Macaca fascicularis RDX (Radixin)

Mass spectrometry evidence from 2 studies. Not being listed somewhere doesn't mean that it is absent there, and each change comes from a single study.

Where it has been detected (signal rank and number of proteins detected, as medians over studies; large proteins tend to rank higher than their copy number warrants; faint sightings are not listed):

- spinal cord: no. 360 of 5200 (1 study)
- cerebral cortex: no. 790 of 5300 (1 study)

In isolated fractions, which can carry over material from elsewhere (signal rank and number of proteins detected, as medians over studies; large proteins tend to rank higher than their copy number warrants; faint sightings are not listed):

- cerebral cortex, synaptosomes: no. 1900 of 7900 (1 study)